**SAUSA300_1552 bis(5-nucleosyl)-tetraphosphatase (symmetrical) in Staphylococcus aureus**

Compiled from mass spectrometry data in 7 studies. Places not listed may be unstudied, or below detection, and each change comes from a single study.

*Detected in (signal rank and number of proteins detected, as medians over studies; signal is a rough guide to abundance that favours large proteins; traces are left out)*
- cultured cells  rank 670 of 1400 (7 studies, 180 to 840)

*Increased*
- Staphylococcus aureus JE2 (MRSA) cultures grown on agar; growth on bovine serum vs growth on BHI: 2× (n=5)

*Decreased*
- Staphylococcus aureus USA300 JE2 cultures in BHI broth; cefazolin (16 µg/mL) vs untreated: 2× (n=3)
- Staphylococcus aureus JE2 (MRSA) cultures grown on agar; growth in milk vs growth on BHI: 2× (n=5)
- Staphylococcus aureus JE2 (MRSA) cultures grown on agar; growth in milk vs growth on bovine serum: 3.7× (n=5)